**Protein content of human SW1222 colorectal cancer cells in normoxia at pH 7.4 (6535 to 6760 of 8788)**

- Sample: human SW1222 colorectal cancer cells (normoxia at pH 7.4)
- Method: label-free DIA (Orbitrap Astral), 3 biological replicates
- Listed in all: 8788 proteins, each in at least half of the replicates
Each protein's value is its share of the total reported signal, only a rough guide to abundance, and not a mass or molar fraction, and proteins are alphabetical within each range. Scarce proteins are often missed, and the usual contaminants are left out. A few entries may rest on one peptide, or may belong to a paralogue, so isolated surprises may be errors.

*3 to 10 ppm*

| Symbol | Protein name |
| --- | --- |
| ADAM22 | Disintegrin and metalloproteinase domain-containing protein 22 |
| ADAT3 | Probable inactive tRNA-specific adenosine deaminase-like protein 3 |
| ALAS1 | 5-aminolevulinate synthase, non-specific, mitochondrial |
| ANTKMT | Adenine nucleotide translocase lysine N-methyltransferase |
| AZGP1 | Zinc-alpha-2-glycoprotein |
| B3GAT3 | Galactosylgalactosylxylosylprotein 3-beta-glucuronosyltransferase 3 |
| B3GNTL1 | Queuosine-tRNA galactosyltransferase |
| BBX | HMG box transcription factor BBX |
| BSCL2 | Seipin |
| C1GALT1C1 | C1GALT1-specific chaperone 1 |
| C9orf40 | Uncharacterized protein C9orf40 |
| CCND1 | G1/S-specific cyclin-D1 |
| CELSR3 | Cadherin EGF LAG seven-pass G-type receptor 3 |
| CENPM | Centromere protein M |
| CHPF2 | Chondroitin sulfate glucuronyltransferase |
| CTSG | Cathepsin G |
| CYP4F3 | Cytochrome P450 4F3 |
| DCBLD2 | Discoidin, CUB and LCCL domain-containing protein 2 |
| DMXL1 | DmX-like protein 1 |
| FBXL19 | F-box/LRR-repeat protein 19 |
| FKBPL | FK506-binding protein-like |
| FRRS1 | Ferric-chelate reductase 1 |
| HIGD1A | HIG1 domain family member 1A, mitochondrial |
| HROB | Homologous recombination OB-fold protein |
| IBTK | Inhibitor of Bruton tyrosine kinase |
| IPO11 | Importin-11 |
| ITSN1 | Intersectin-1 |
| KLHDC2 | Kelch domain-containing protein 2 |
| MCM8 | DNA helicase MCM8 |
| MINDY3 | Ubiquitin carboxyl-terminal hydrolase MINDY-3 |
| MLST8 | Target of rapamycin complex subunit LST8 |
| MRS2 | Magnesium transporter MRS2 homolog, mitochondrial |
| MT-ND6 | NADH-ubiquinone oxidoreductase chain 6 |
| MTMR6 | Phosphatidylinositol-3,5-bisphosphate 3-phosphatase MTMR6 |
| NAAA | N-acylethanolamine-hydrolyzing acid amidase |
| NACA2 | Nascent polypeptide-associated complex subunit alpha-2 |
| NCBP2AS2 | Protein NCBP2AS2 |
| NDUFB2 | NADH dehydrogenase [ubiquinone] 1 beta subcomplex subunit 2, mitochondrial |
| NOSTRIN | Nostrin |
| NRP1 | Neuropilin-1 |
| PDCD2 | Programmed cell death protein 2 |
| PGAP1 | GPI inositol-deacylase |
| PLXNB1 | Plexin-B1 |
| PNKD | Probable thioesterase PNKD |
| PTPRA | Receptor-type tyrosine-protein phosphatase alpha |
| RBM23 | Probable RNA-binding protein 23 |
| RNF139 | E3 ubiquitin-protein ligase RNF139 |
| RPAP2 | Putative RNA polymerase II subunit B1 CTD phosphatase RPAP2 |
| SASH1 | SAM and SH3 domain-containing protein 1 |
| SEMA3C | Semaphorin-3C |
| SLC38A1 | Sodium-coupled neutral amino acid symporter 1 |
| SMURF2 | E3 ubiquitin-protein ligase SMURF2 |
| SMYD4 | Protein-lysine N-methyltransferase SMYD4 |
| SOWAHB | Ankyrin repeat domain-containing protein SOWAHB |
| SPAG1 | Sperm-associated antigen 1 |
| SPATA20 | Spermatogenesis-associated protein 20 |
| SRD5A3 | Polyprenal reductase |
| SREBF2 | Sterol regulatory element-binding protein 2 |
| TBC1D25 | TBC1 domain family member 25 |
| TBCK | TBC domain-containing protein kinase-like protein |
| TLCD3A | TLC domain-containing protein 3A |
| TMCO4 | Transmembrane and coiled-coil domain-containing protein 4 |
| TOMM40L | Mitochondrial import receptor subunit TOM40B |
| TULP3 | Tubby-related protein 3 |
| TXNIP | Thioredoxin-interacting protein |
| VHL | von Hippel-Lindau disease tumor suppressor |
| WDR41 | WD repeat-containing protein 41 |
| WWC3 | Protein WWC3 |
| ZFY | Zinc finger Y-chromosomal protein |
| ZKSCAN8 | Zinc finger protein with KRAB and SCAN domains 8 |
| ZNF281 | Zinc finger protein 281 |
| ZNFX1 | NFX1-type zinc finger-containing protein 1 |

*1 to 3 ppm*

| Gene | Description |
| --- | --- |
| ACAD11 | Acyl-CoA dehydrogenase family member 11 |
| ACP3 | Prostatic acid phosphatase |
| AGO1 | Protein argonaute-1 |
| AP5M1 | AP-5 complex subunit mu-1 |
| ARFGEF3 | Brefeldin A-inhibited guanine nucleotide-exchange protein 3 |
| ARL2BP | ADP-ribosylation factor-like protein 2-binding protein |
| ASDURF | ASNSD1 upstream open reading frame protein |
| ATAT1 | Alpha-tubulin N-acetyltransferase 1 |
| ATF2 | Cyclic AMP-dependent transcription factor ATF-2 |
| ATF6 | Cyclic AMP-dependent transcription factor ATF-6 alpha |
| ATF6B | Cyclic AMP-dependent transcription factor ATF-6 beta |
| ATP11A | Phospholipid-transporting ATPase IH |
| ATXN1 | Ataxin-1 |
| B4GALT4 | Beta-1,4-galactosyltransferase 4 |
| BCAR3 | Breast cancer anti-estrogen resistance protein 3 |
| BCAS3 | BCAS3 microtubule associated cell migration factor |
| BCL3 | B-cell lymphoma 3 protein |
| BLTP1 | Bridge-like lipid transfer protein family member 1 |
| BNIP2 | BCL2/adenovirus E1B 19 kDa protein-interacting protein 2 |
| BRI3 | Membrane protein BRI3 |
| C15orf39 | Uncharacterized protein C15orf39 |
| C6orf132 | Uncharacterized protein C6orf132 |
| CALML4 | Calmodulin-like protein 4 |
| CAMKK1 | Calcium/calmodulin-dependent protein kinase kinase 1 |
| CARD10 | Caspase recruitment domain-containing protein 10 |
| CDCA2 | Cell division cycle-associated protein 2 |
| CDX1 | Homeobox protein CDX-1 |
| CEACAM1 | Cell adhesion molecule CEACAM1 |
| CEP135 | Centrosomal protein of 135 kDa |
| CLU | Clusterin |
| COL6A3 | Collagen alpha-3(VI) chain |
| COMMD6 | COMM domain-containing protein 6 |
| COQ2 | 4-hydroxybenzoate polyprenyltransferase, mitochondrial |
| CXXC5 | CXXC-type zinc finger protein 5 |
| DAB2 | Disabled homolog 2 |
| DFFB | DNA fragmentation factor subunit beta |
| DNAJC1 | DnaJ homolog subfamily C member 1 |
| DNAJC5 | DnaJ homolog subfamily C member 5 |
| DST | Dystonin |
| DTNB | Dystrobrevin beta |
| DUSP16 | Dual specificity protein phosphatase 16 |
| DUX4L2/DUX4L3/DUX4L4/… | Double homeobox protein 4-like protein 2 |
| DVL1 | Segment polarity protein dishevelled homolog DVL-1 |
| EEF2KMT | Protein-lysine N-methyltransferase EEF2KMT |
| FAM185A | Protein FAM185A |
| FBP1 | Fructose-1,6-bisphosphatase 1 |
| FBXO28 | F-box only protein 28 |
| FBXW9 | F-box/WD repeat-containing protein 9 |
| FYB1 | FYN-binding protein 1 |
| GATAD1 | GATA zinc finger domain-containing protein 1 |
| GNAQ | Guanine nucleotide-binding protein G(q) subunit alpha |
| GPSM1 | G-protein-signaling modulator 1 |
| GRHL3 | Grainyhead-like protein 3 homolog |
| HNF4A | Hepatocyte nuclear factor 4-alpha |
| HSDL1 | Inactive hydroxysteroid dehydrogenase-like protein 1 |
| IFIH1 | Interferon-induced helicase C domain-containing protein 1 |
| IGF2BP2 | Insulin-like growth factor 2 mRNA-binding protein 2 |
| IGFBP4 | Insulin-like growth factor-binding protein 4 |
| KAT2A | Histone acetyltransferase KAT2A |
| KBTBD11 | Kelch repeat and BTB domain-containing protein 11 |
| KCTD9 | BTB/POZ domain-containing protein KCTD9 |
| KLHL36 | Kelch-like protein 36 |
| KMT2E | Inactive histone-lysine N-methyltransferase 2E |
| L3MBTL2 | Lethal(3)malignant brain tumor-like protein 2 |
| LINC01545 | Putative uncharacterized protein encoded by LINC01545 |
| LNX1 | E3 ubiquitin-protein ligase LNX |
| LPGAT1 | Acyl-CoA:lysophosphatidylglycerol acyltransferase 1 |
| LRP8 | Low-density lipoprotein receptor-related protein 8 |
| LSM1 | U6 snRNA-associated Sm-like protein LSm1 |
| MBP | Myelin basic protein |
| MCTP2 | Multiple C2 and transmembrane domain-containing protein 2 |
| MEST | Mesoderm-specific transcript homolog protein |
| MON1A | Vacuolar fusion protein MON1 homolog A |
| MRGBP | MRG/MORF4L-binding protein |
| MT-CO3 | Cytochrome c oxidase subunit 3 |
| MTERF2 | Transcription termination factor 2, mitochondrial |
| MTG2 | Mitochondrial ribosome-associated GTPase 2 |
| MTRF1 | Peptide chain release factor 1, mitochondrial |
| MYB | Transcriptional activator Myb |
| NAA80 | N-alpha-acetyltransferase 80 |
| NAB2 | NGFI-A-binding protein 2 |
| NAT9 | Alpha/beta-tubulin-N-acetyltransferase 9 |
| NET1 | Neuroepithelial cell-transforming gene 1 protein |
| NHLRC3 | NHL repeat-containing protein 3 |
| NKD1 | Protein naked cuticle homolog 1 |
| NT5C3B | 7-methylguanosine phosphate-specific 5'-nucleotidase |
| NUDT18 | 8-oxo-dGDP phosphatase NUDT18 |
| NXT2 | NTF2-related export protein 2 |
| OSBPL7 | Oxysterol-binding protein-related protein 7 |
| OTUD3 | OTU domain-containing protein 3 |
| PABIR1 | PPP2R1A-PPP2R2A-interacting phosphatase regulator 1 |
| PARL | Presenilin-associated rhomboid-like protein, mitochondrial |
| PARP16 | Protein mono-ADP-ribosyltransferase PARP16 |
| PDE8A | High affinity cAMP-specific and IBMX-insensitive 3',5'-cyclic phosphodiesterase 8A |
| PEX7 | Peroxisomal targeting signal 2 receptor |
| PHLDA2 | Pleckstrin homology-like domain family A member 2 |
| PLCD1 | 1-phosphatidylinositol 4,5-bisphosphate phosphodiesterase delta-1 |
| PLEKHA3 | Pleckstrin homology domain-containing family A member 3 |
| PLEKHG6 | Pleckstrin homology domain-containing family G member 6 |
| POSTN | Periostin |
| PPP6R2 | Serine/threonine-protein phosphatase 6 regulatory subunit 2 |
| PROS1 | Vitamin K-dependent protein S |
| PRR15L | Proline-rich protein 15-like protein |
| PTP4A1 | Protein tyrosine phosphatase type IVA 1 |
| RAMACL/RAMAC | RNA guanine-N7 methyltransferase-activating subunit-like protein |
| RBFA | Putative ribosome-binding factor A, mitochondrial |
| RETREG2 | Reticulophagy regulator 2 |
| RHOBTB3 | Rho-related BTB domain-containing protein 3 |
| RLF | Zinc finger protein Rlf |
| RNF187 | E3 ubiquitin-protein ligase RNF187 |
| RPL37 | Large ribosomal subunit protein eL37 |
| RYBP | RING1 and YY1-binding protein |
| SFMBT1 | Scm-like with four MBT domains protein 1 |
| SFXN5 | Sideroflexin-5 |
| SH3BP2 | SH3 domain-binding protein 2 |
| SLC25A16 | Solute carrier family 25 member 16 |
| SLC25A33 | Solute carrier family 25 member 33 |
| SMPDL3B | Acid sphingomyelinase-like phosphodiesterase 3b |
| SPPL2B | Signal peptide peptidase-like 2B |
| SUMO3 | Small ubiquitin-related modifier 3 |
| SYNJ1 | Synaptojanin-1 |
| SYTL1 | Synaptotagmin-like protein 1 |
| TADA3 | Transcriptional adapter 3 |
| TBC1D12 | TBC1 domain family member 12 |
| TBPL1 | TATA box-binding protein-like 1 |
| TLE5 | TLE family member 5 |
| TMBIM1 | Protein lifeguard 3 |
| TMCC1 | Transmembrane and coiled-coil domains protein 1 |
| TMEM63B | Mechanosensitive cation channel TMEM63B |
| TNS1 | Tensin-1 |
| TRAF7 | E3 ubiquitin-protein ligase TRAF7 |
| TRIM13 | E3 ubiquitin-protein ligase TRIM13 |
| TRIM36 | E3 ubiquitin-protein ligase TRIM36 |
| TTC12 | Tetratricopeptide repeat protein 12 |
| TUT1 | Speckle targeted PIP5K1A-regulated poly(A) polymerase |
| UBE2Q2 | Ubiquitin-conjugating enzyme E2 Q2 |
| USP30 | Ubiquitin carboxyl-terminal hydrolase 30 |
| USP32 | Ubiquitin carboxyl-terminal hydrolase 32 |
| USP34 | Ubiquitin carboxyl-terminal hydrolase 34 |
| VPS26C | Vacuolar protein sorting-associated protein 26C |
| VPS54 | Vacuolar protein sorting-associated protein 54 |
| WDR45 | WD repeat domain phosphoinositide-interacting protein 4 |
| WDR83 | WD repeat domain-containing protein 83 |
| XYLT2 | Xylosyltransferase 2 |
| YAE1 | Protein YAE1 homolog |
| ZBTB40 | Zinc finger and BTB domain-containing protein 40 |
| ZBTB48 | Zinc finger and BTB domain-containing protein 48 |
| ZHX1 | Zinc fingers and homeoboxes protein 1 |
| ZNF48 | Zinc finger protein 48 |
| ZNF710 | Zinc finger protein 710 |
| ZNF8 | Zinc finger protein 8 |
| ZNF816 | Zinc finger protein 816 |
| ZRSR2 | U2 small nuclear ribonucleoprotein auxiliary factor 35 kDa subunit-related protein 2 |
| ZYG11B | Protein zyg-11 homolog B |